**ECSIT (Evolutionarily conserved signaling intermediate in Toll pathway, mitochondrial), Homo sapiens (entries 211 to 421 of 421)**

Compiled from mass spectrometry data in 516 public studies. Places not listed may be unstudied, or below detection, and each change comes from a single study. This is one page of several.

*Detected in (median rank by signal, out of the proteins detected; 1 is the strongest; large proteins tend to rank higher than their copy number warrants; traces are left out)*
* SUM159PT cells	#3700 of 6000 (2 studies, 3200 to 4200)
* NCI-H292 cells	#3700 of 6000 (1 study)
* mesenchymal stem cells	#3800 of 6300 (1 study)
* pericytes (Homo sapiens with Human immunodeficiency virus 1 with Severe acute respiratory syndrome coronavirus 2)	#3800 of 6500 (1 study)
* cortical organoids	#3700 of 6100 (1 study)
* colon goblet cells	#3900 of 6800 (1 study)
* MOLT-4 cells	#3800 of 6100 (1 study)
* colon mucosa	#3400 of 4900 (1 study)
* Flp-In 293 cells	#4200 of 7700 (1 study)
* HEK293T cells (Homo sapiens with Severe acute respiratory syndrome coronavirus 2)	#3500 of 5200 (1 study)
* SNU-C5 cells	#4300 of 8000 (1 study)
* pancreatic islets	#4100 of 6900 (1 study)
* U2OS cells	#4200 of 7500 (8 studies, middle half 3900 to 4500)
* mesangial cells	#4100 of 6800 (1 study)
* SW620 cells	#4000 of 6700 (4 studies, 2400 to 4800)
* SNU-C5 cells (Homo sapiens with Escherichia coli)	#4700 of 9100 (1 study)
* testis	#3700 of 5700 (1 study)
* HFFF2 cells (Homo sapiens with Human betaherpesvirus 5)	#4100 of 6800 (1 study)
* JeKo-1 cells	#3700 of 5500 (1 study)
* Caco-2 cells	#3800 of 5900 (2 studies, 3100 to 4500)
* Calu-3 cells (Homo sapiens with Severe acute respiratory syndrome coronavirus 2)	#4200 of 7400 (3 studies, 4100 to 4700)
* iPSC-derived endothelial cells	#4000 of 6700 (1 study)
* OE33 cells	#3700 of 5500 (1 study)
* LS174T cells	#3800 of 6000 (1 study)
* Ishikawa cells	#4100 of 6800 (1 study)
* A549-ACE2 cells (Homo sapiens with Severe acute respiratory syndrome coronavirus 2)	#3600 of 5200 (1 study)
* OPM-2 cells	#4500 of 8100 (1 study)
* SaOS-2 cells	#4200 of 7000 (1 study)
* organotypic epidermis	#4100 of 6700 (1 study)
* GAMG cells	#4200 of 7000 (2 studies, 3800 to 4500)
* HAP1 cells	#4300 of 7300 (6 studies, 2500 to 4500)
* U937 cells	#4000 of 6400 (3 studies, 2500 to 4100)
* SK-MEL-2 cells	#4500 of 8000 (1 study)
* pericytes	#4100 of 6500 (1 study)
* Ewing sarcoma cells	#4300 of 7300 (1 study)
* Merkel cell carcinoma xenograft tumor (Homo sapiens with Mus musculus)	#5200 of 11000 (1 study)
* cervical squamous cell carcinoma cells	#4000 of 6300 (1 study)
* 1321N1 cells	#5300 of 11000 (1 study)
* HEL92.1.7 cells	#3900 of 5800 (1 study)
* temporal cortex	#3700 of 5300 (1 study)
* kidney cortex	#4000 of 6200 (1 study)
* Calu-3 cells	#4400 of 7400 (2 studies, 4100 to 4700)
* K029A cells	#4100 of 6600 (1 study)
* OV81.2 cells	#4300 of 7200 (1 study)
* SW1990 cells	#4300 of 7000 (1 study)
* enteroids	#4100 of 6300 (1 study)
* EGI-1 cells	#3900 of 5800 (1 study)
* intestinal organoid monolayers (Homo sapiens with microbial community)	#4100 of 6300 (1 study)
* A549 cells	#4500 of 7700 (8 studies, middle half 4100 to 5300)
* H1299 cells	#4500 of 7500 (2 studies)
* THP-1 cells	#4100 of 6300 (4 studies, 2900 to 4900)
* KM12SM cells	#4200 of 6700 (1 study)
* NALM-6 cells	#4700 of 8100 (1 study)
* GSC456 glioblastoma stem cells	#4400 of 7000 (1 study)
* glioblastoma cells	#4400 of 7200 (3 studies, 3800 to 4600)
* SKOV3-IP1 cells	#4100 of 6300 (1 study)
* placenta barrier model	#4400 of 7000 (1 study)
* induced neurons	#4600 of 7600 (3 studies, 3300 to 5500)
* AsPC-1 cells	#4300 of 6700 (1 study)
* kidney tubular epithelial cells	#5100 of 9200 (1 study)
* Caco-2 cells (Homo sapiens with Severe acute respiratory syndrome coronavirus 2)	#4500 of 7400 (1 study)
* NCI-H2030 cells	#4200 of 6200 (1 study)
* cerebral organoids	#4500 of 7300 (2 studies, 3900 to 5200)
* MD55A3 cells	#4700 of 7700 (1 study)
* HT-29 cells	#4900 of 8300 (4 studies, 1700 to 5900)
* pancreatic neuroendocrine neoplasm	#4500 of 7000 (1 study)
* colon cancer cells	#4200 of 6100 (1 study)
* HFFF-TERT fibroblasts	#4500 of 6900 (2 studies, 3400 to 5600)
* OCI-AML3 cells	#4200 of 6000 (1 study)
* thoracic aorta	#4500 of 6800 (1 study)
* dermal fibroblasts	#4700 of 7500 (2 studies, 4300 to 5100)
* induced pluripotent stem cells	#4800 of 7900 (12 studies, middle half 4100 to 5200)
* pancreatic tumor	#4900 of 8200 (2 studies, 4100 to 5800)
* SW480 cells	#4900 of 7900 (5 studies, 3100 to 5300)
* A549 cells (Homo sapiens with Influenza A virus)	#5100 of 8600 (3 studies, 3000 to 5900)
* transplanted colon organoids	#4500 of 6700 (1 study)
* MAST109 cells	#5100 of 8700 (1 study)
* EA.hy926 cells	#4900 of 7900 (2 studies, 4400 to 5400)
* KM12C cells	#4500 of 6800 (1 study)
* T-ALL cells	#4800 of 7500 (1 study)
* embryonic stem cells	#5000 of 8100 (4 studies, 2800 to 6500)
* HFFF-TERT fibroblasts (Homo sapiens with Vaccinia virus)	#4600 of 6900 (2 studies, 3700 to 5500)
* HFFF2 cells	#4600 of 6700 (1 study)
* TIG-3 cells	#4600 of 6700 (1 study)
* melanoma	#4800 of 7300 (1 study)
* endothelial colony forming cells	#5100 of 8300 (1 study)
* ovarian tumor	#5100 of 8100 (2 studies, 5000 to 5100)
* lentoid bodies	#5300 of 8700 (1 study)
* neural progenitor cells	#4900 of 7500 (2 studies, 4600 to 5200)
* retinal pigment epithelium	#4800 of 7100 (1 study)
* LM2 cells	#4900 of 7400 (1 study)
* colorectal tumor	#5700 of 10000 (1 study)
* BT-20 cells	#5200 of 8100 (1 study)
* liver sinusoidal endothelial cells	#4800 of 6800 (1 study)
* Mast97 cells	#5400 of 8700 (1 study)
* hippocampal graft (Homo sapiens with Mus musculus)	#5100 of 7600 (1 study)
* microglia	#5000 of 7200 (1 study)
* brain endothelial cells	#5500 of 8500 (1 study)
* iPSC-derived retinal pigment epithelium	#5200 of 7600 (1 study)
* aortic endothelial cells	#5600 of 8600 (1 study)
* iPSC-derived dopaminergic neurons	#5700 of 8800 (1 study)
* SK-MEL-28 cells	#6300 of 11000 (1 study)
* lung endothelial cells	#5800 of 8500 (1 study)
* lung	#6300 of 9800 (2 studies, 6100 to 6400)
* foreskin fibroblasts	#6000 of 8800 (1 study)

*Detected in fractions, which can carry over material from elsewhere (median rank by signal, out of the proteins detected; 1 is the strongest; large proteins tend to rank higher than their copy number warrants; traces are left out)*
* HCT116 cells, mitochondria	#280 of 1900 (2 studies, 250 to 310)
* HEK293 cells, mitochondria	#650 of 4800 (4 studies, 370 to 1500)
* SH-SY5Y cells, mitochondria	#510 of 3000 (1 study)
* HEK293T cells, mitochondria	#660 of 2800 (3 studies, 550 to 720)
* MOLM-13 cells, mitochondria	#590 of 2100 (1 study)
* HAP1 cells, mitochondria	#690 of 2700 (1 study)
* U2OS cells, mitochondrial membranes	#860 of 3600 (1 study)
* SK-N-BE(2)-C cells, plasma membrane	#1100 of 4900 (1 study)

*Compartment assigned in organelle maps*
* mitochondrion	U2OS cells, NCI-H1568 cells, NCI-H1975 cells, NCI-H2009 cells, NCI-H727 cells, Flp-In 293 cells, MRC-5 cells, fibroblasts, liver, HEK293 cells, SGBS adipocytes, THP-1 cells

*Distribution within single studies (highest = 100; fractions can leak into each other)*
* T47D cells 100, HCC1419 cells 69, MDA-MB-157 cells 57, MCF7 cells 57, down to BT-20 cells 41
* HCC2157 cells 100, HCC1937 cells 91, MDA-MB-468 cells 75, MDA-MB-453 cells 74, down to SUM185PE cells 44
* SH-4 cells 100, A375 cells 71, RPMI-7951 cells 71, SK-MEL-1 cells 67, down to SK-MEL-3 cells 31
* KYSE-270 cells 100, TT cells 99, COR-L24 cells 46, SU.86.86 cells 35
* HEK293T cells 100, HCT116 cells 71, RPE1 cells 63, U2OS cells 51
* Hep3B cells 100, HuH-1 cells 91, PH5CH hepatocytes 85, Huh7 cells 71, down to SNU-387 cells 40
* PANC-1 cells 100, Panc 10.05 cells 91, MIA PaCa-2 cells 90, AsPC-1 cells 33, down to HPAC cells 29
* PH5CM-LTb1 cells 100, Hep3B cells 90, HuH-1 cells 83, PH5CH-LTm cells 77, down to SNU-387 cells 35
* fractions of MDA-MB-231 cells: motile vesicles 100, blebbisomes 74, large extracellular vesicles 28

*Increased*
* 22Rv1 prostate cancer cells vs benign RWPE-1 cells, both in MEM, in human 22Rv1 prostate cancer cells vs human RWPE-1 benign prostate epithelial cells: 2.4x (n=3)
* PR8 wild-type influenza A virus infection vs mock, in human A549 cells: 1.5x (n=6)
* PR8 virus with NS1 F103/M106 infection vs mock, in human A549 cells: 1.7x (n=6)
* EBV infection (2 days) vs uninfected, in primary B cells isolated from human peripheral blood and cultured: 1.5x (n=3)
* EBV infection (4 days) vs uninfected, in primary B cells isolated from human peripheral blood and cultured: 2x (n=3)
* EBV infection (7 days) vs uninfected, in primary B cells isolated from human peripheral blood and cultured: 1.8x (n=3)
* EBV infection (14 days) vs uninfected, in primary B cells isolated from human peripheral blood and cultured: 1.9x (n=3)
* EBV infection (28 days) vs uninfected, in primary B cells isolated from human peripheral blood and cultured: 2.2x (n=3)
* paraquat (100 µM, 24 h) vs untreated, in primary human brain microvascular endothelial cells: quantified only in paraquat (n=3)
* rosiglitazone vs solvent control, in adipocytes differentiated in culture from stromal vascular fraction cells of human subcutaneous adipose tissue: 2.5x (n=7)
* doxycycline-induced EWSR1-ERG knockdown vs untreated, in human EW-3 Ewing sarcoma cells with doxycycline-inducible EWSR1-ERG shRNA: 1.5x (n=3)
* AIFM1 knockout vs wild type, in AIFM1 complex size-exclusion fractions (100-200 kDa) of lysates from human HEK293T cells: quantified only in AIFM1 KO (n=4)
* HCMV infection (72 h) vs mock, in wild-type cells, in human HFF-1 foreskin fibroblasts: 1.6x (n=4)
* HCMV infection (72 h) vs mock, in ZAP knockout cells, in human HFF-1 foreskin fibroblasts: 1.6x (n=4)
* RSL3 vs vehicle (DMSO), in human HT-1080 fibrosarcoma cells: 1.4x (n=3)
* 9 days of differentiation vs undifferentiated iPSCs, in human iPSC-derived NGN2-induced glial-free excitatory neurons (igNeurons) differentiated from iPSCs: 1.5x (n=3)
* day 40 neurons vs undifferentiated iPSCs, in human iPSC-derived NGN2-induced glial-free excitatory neurons (igNeurons) differentiated from iPSCs: 1.6x (n=3)
* day 7 of neuronal induction vs undifferentiated iPSCs, in human iPSC-derived cells carrying doxycycline-inducible NGN2, cultured feeder-free: 1.5x (n=3)
* day 14 of neuronal induction vs undifferentiated iPSCs, in human iPSC-derived cells carrying doxycycline-inducible NGN2, cultured feeder-free: 1.7x (n=3)
* day 60 vs day 5 of maturation, wild type, in human iPSC-derived cardiomyocytes: 9.1x (n=3)
* day 7 of neuronal differentiation vs undifferentiated iPSCs, in human KOLF2.1J iPSCs differentiated into neurons in culture: 1.7x (n=5)
* day 5 vs day 0 of doxycycline-induced NGN3 differentiation, in human NGN3-inducible iPSC-derived neurons (NGN3m line) differentiated in culture: 1.5x (n=3)
* day 13 of differentiation vs day 0 iPSCs, in human Ff-I01 iPSCs differentiated into hepatocyte-like cells in 2D culture: 1.4x (n=3)
* day 17 of differentiation vs day 0 iPSCs, in human Ff-I01 iPSCs differentiated into hepatocyte-like cells in 2D culture: 2.9x (n=2)
* day 21 of differentiation vs day 0 iPSCs, in human Ff-I01 iPSCs differentiated into hepatocyte-like cells in 2D culture: 1.7x (n=3)
* apical-out suspension culture vs Matrigel culture, both in differentiation medium for 6 days, in human jejunal enteroids derived from adult stem cells: 1.7x (n=4)
* differentiation day 4 (96 h) vs proliferating myoblasts (day -1), in immortalized human KM155C25 skeletal muscle satellite cells: 1.4x (n=3)
* LNCaP prostate cancer cells vs benign RWPE-1 cells, both in MEM, in human LNCaP prostate cancer cells vs human RWPE-1 benign prostate epithelial cells: 2.2x (n=3)
* PRLX-93936 (500 nM, 10 h) vs DMSO, in human PANC-1 pancreatic cancer cells: 1.6x (n=3)
* day 59 duct-like organoids vs day 13 pancreatic progenitors, in pancreatic cells differentiated in vitro from human embryonic stem cell line HUES8: 2.1x (n=3)
* retinoic acid in 10% FBS for 6 days vs undifferentiated, in human SH-SY5Y neuroblastoma cells: 1.8x (n=3)
* retinoic acid then retinoic acid plus TPA in 10% FBS for 6 days vs undifferentiated, in human SH-SY5Y neuroblastoma cells: 1.7x (n=3)
* differentiation for 10 days vs undifferentiated, wild type, in human SH-SY5Y neuroblastoma cells: 1.6x (n=3)
* long-term endurance training vs untrained, in men, in vastus lateralis skeletal muscle of adult men: 1.4x (n=9)
* SW620 vs SW480 cells, in human SW620 colorectal adenocarcinoma cells vs human SW480 colorectal adenocarcinoma cells: 1.4x (n=3)
* chronic vs acute stimulation at day 8, in in vitro stimulated primary human T cells: 2.3x (n=3)
* PMA-differentiated M0 macrophages vs undifferentiated THP-1 monocytes, in PMA-differentiated human THP-1 macrophages vs human THP-1 cells: 1.8x (n=3)

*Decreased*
* osteogenic induction for 14 days vs growth medium (day 0), mock control cells, in human ASC/TERT1 adipose-derived mesenchymal stem cells carrying an empty vector: 1.5x (n=3)
* prototypic OROV BeAn infection vs mock, in brain organoids derived from human induced pluripotent stem cells: 1.9x (n=3)
* IMT1 (48 h) vs untreated, in cultured human cancer cells: 1.5x (n=5)
* IMT1 (96 h) vs untreated, in cultured human cancer cells: 2.2x (n=5)
* GC7 vs untreated, in human DU145 prostate cancer cells: 3.6x (n=3)
* 5 µM FRB44 vs untreated, in patient-derived GNS166 glioma stem cells cultured as adherent neural stem cell cultures: 1.7x (n=4)
* MRPS27 knockout vs wild type, in human HEK293 cells: 1.8x (n=4)
* GTPBP8 knockout vs wild type, in mitochondria isolated from human HEK293 cells: 2.4x (n=3)
* COX6B1 knockout vs wild type, in human HEK293 cells: 2x (n=3)
* ATP5F1B knockout vs wild type, in human HEK293 cells: 1.6x (n=3)
* NDUFAF1 knockout vs wild type, in human HEK293T cells: 4.4x (n=3)
* hydrogen peroxide (2 h, lysed 24 h later) vs untreated, in proliferative early-passage human IMR90 lung fibroblasts: 1.5x (n=3)
* day 4 of differentiation vs day 0 iPSCs, in human Ff-I01 iPSCs differentiated into hepatocyte-like cells in 2D culture: 1.6x (n=2)
* day 9 of differentiation vs day 0 iPSCs, in human Ff-I01 iPSCs differentiated into hepatocyte-like cells in 2D culture: 1.5x (n=3)
* day 15 of differentiation vs day 0, wild type, in human LUHMES cells differentiated towards neurons in culture: 1.7x (n=3)
* STARD7 shRNA knockdown vs control shRNA, in human MCF7 breast cancer cells: 1.5x (n=3)
* long-term estrogen-deprived (LTED) vs parental, both serum-starved and unstimulated, in human MCF7 breast cancer cells: 2.1x (n=3)
* long-term estrogen-deprived (LTED) cells in their own estrogen-free medium vs parental cells in normal medium, in human MCF7 breast cancer cells: 2.3x (n=3)
* long-term estrogen deprivation vs parental regular medium, in human MCF7 breast cancer cells: 2.3x (n=3)
* TR-57 (150 nM, 48 h) vs DMSO vehicle, in human MDA-MB-231 triple-negative breast cancer cells: 3.3x (n=11)
* IFN-γ (48 h) vs no IFN-γ, both with negative control siRNA, in human NCI-H1944 lung adenocarcinoma cells: 1.3x (n=3)
* diclofenac (6 h) vs untreated, in primary human hepatocytes in culture: 1.6x (n=3)
* interleukin-6 plus diclofenac vs interleukin-6 alone (6 h), in primary human hepatocytes in culture: 1.6x (n=3)
* palbociclib alone (enlarged) vs palbociclib plus Torin1 for 6 days, in human RPE1 cells arrested in G1 with palbociclib: 1.4x (n=3)
* 10 µM TBBPA vs DMSO (4 days), in in vitro differentiated human SGBS adipocytes: 1.8x (n=4)
* 10 µM TBBPA vs DMSO (8 days), in in vitro differentiated human SGBS adipocytes: 3.8x (n=4)
* 10 µM TCBPA vs DMSO (8 days), in in vitro differentiated human SGBS adipocytes: 1.6x (n=4)
* 500 nM decitabine vs untreated, in human SKOV3-IP1 ovarian cancer cells: 2.7x (n=3)
* MZ1-resistant vs parental, in human SUM159 breast cancer cells: 1.6x (n=4)
* oscillatory shear stress vs static, in human umbilical vein endothelial cells (HUVEC) cultured under flow or static conditions: 1.5x (n=4)

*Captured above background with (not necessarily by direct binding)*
* StcE E447D pull-down vs unenriched lysate, in StcE E447D mucin pull-downs from human Capan-2 pancreatic cancer cell lysate vs human Capan-2 pancreatic cancer cell lysate: 33x (n=3)
* COX4-Flag pull-down vs COA7 knockout control, in anti-FLAG pull-downs from human cultured cells: 2.2x (n=3)
* TMEM126A-Flag pull-down vs wild-type control, digitonin, in anti-FLAG pull-downs from human cultured cells: quantified only in TMEM126A-Flag Dig (n=3)
* NDUFA9 pull-down vs mitochondrial-targeted control, empty vector, DMSO, in streptavidin pull-downs of mitochondrial fractions from human cultured cells expressing TurboID (BF) fusions: 3x (n=3)
* GFP-METTL9 pull-down vs GFP alone, in GFP-Trap pull-downs from human HEK-293 T-REx Flp-In cells: quantified only in GFP-METTL9 (n=3)
* FLAG-SFXN4 pull-down vs control pull-down, in anti-FLAG pull-downs from human HEK293 cells: 410x (n=3)
* COX4-FLAG pull-down vs untagged control, in anti-FLAG pull-downs from human HEK293 cells: 2.2x (n=3)
* MTS-APEX2 labelling pull-down vs negative control, in streptavidin pull-downs of biotin-labelled proteins from human HEK293 cells expressing mitochondrial matrix-targeted APEX2: quantified only in MTS-APEX2 (n=3)
* anti-SSBP1 antibody vs control IgG, in antibody-guided proximity-labeling pull-downs from human HEK293T cells: quantified only in SSBP1 antibody (n=3)
* anti-TOMM20 antibody vs control IgG, in antibody-guided proximity-labeling pull-downs from human HEK293T cells: 24x (n=3)
* COA1-FLAG pull-down vs parental cells without FLAG, Triton X-100 solubilisation, in anti-FLAG pull-downs from human HEK293T cells: 51x (n=3)
* AFG3L2-His pull-down vs cells without His-tagged bait, in anti-His pull-downs from human HEK293T Flp-In T-REx cells after DSP cross-linking and digitonin lysis: 8.2x (n=4)
* AFG3L2 E408Q-His pull-down vs cells without His-tagged bait, in anti-His pull-downs from human HEK293T Flp-In T-REx cells after DSP cross-linking and digitonin lysis: 6.7x (n=4)
* FLAG-GFP PPP2R1A pull-down vs FLAG-GFP alone, in FLAG-GFP tandem affinity purifications from human MCF10A cells: quantified only in MCF10A PPP2R1A (n=3)

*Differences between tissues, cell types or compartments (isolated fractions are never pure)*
* density fraction 7 (mitochondria-enriched EVs) vs fraction 4 (endo-lysosomal-enriched EVs), in extracellular vesicles isolated by density gradient from postmortem brain tissue of individuals with Alzheimer's disease: 4.2x higher (n=8)
* membrane/organelle fraction vs cytosol, resting cells, in Homo sapiens CD4+ T cells: 3.3x higher (n=3)
* hepatic stellate cells vs hepatocytes, in Homo sapiens: 3.7x lower (n=3)
* HUVECs vs iPSCs, in Homo sapiens: 1.7x higher (n=3)
* liver sinusoidal endothelial cells vs hepatocytes, in Homo sapiens: 4.2x lower (n=3)
* PC3 vs 22RV1 cells, both vehicle controls in full medium, in Homo sapiens: 2.1x lower (n=2)
* whole adipose tissue vs stromal vascular fraction, in Homo sapiens: 1.6x higher (n=7)